== AAI domain-containing protein (VIT_17s0000g03280) in Vitis vinifera ==

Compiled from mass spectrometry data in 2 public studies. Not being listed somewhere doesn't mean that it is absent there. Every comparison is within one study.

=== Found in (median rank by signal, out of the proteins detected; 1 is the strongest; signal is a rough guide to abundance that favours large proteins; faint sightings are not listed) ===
• leaf petiole [no. 370 of 3900 (1 study)]
• leaf petiole (Vitis vinifera with Grapevine red blotch virus) [no. 410 of 4000 (1 study)]

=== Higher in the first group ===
• veraison vs pre-veraison, in berry mesocarp of Niagara Rosada grapevine: quantified only in Veraison (n=3)
• post-veraison vs pre-veraison, in berry mesocarp of Niagara Rosada grapevine: quantified only in Post-veraison (n=3)

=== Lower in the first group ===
• post-veraison vs veraison, in berry mesocarp of Niagara Rosada grapevine: 2× (n=3)